Turanose

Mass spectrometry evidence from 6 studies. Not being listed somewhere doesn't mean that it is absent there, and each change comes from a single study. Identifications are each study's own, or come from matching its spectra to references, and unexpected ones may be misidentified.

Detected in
* seedling (Arabidopsis thaliana) | 1 study
* cultured cells (Breviolum minutum) | 1 study
* cultured cells (Saccharomyces cerevisiae) | 1 study
* cultured cells (Streptococcus gordonii) | 1 study
* cultured cells (Streptococcus mutans) | 1 study
* cultured cells (Streptococcus oralis) | 1 study
* cultured cells (Symbiodinium microadriaticum) | 1 study
* shoot (Zea mays) | 1 study

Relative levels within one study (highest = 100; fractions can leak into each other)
* Mus musculus: basal ganglia 100, hippocampus 87, medulla 84, pons 76, down to cerebellum 20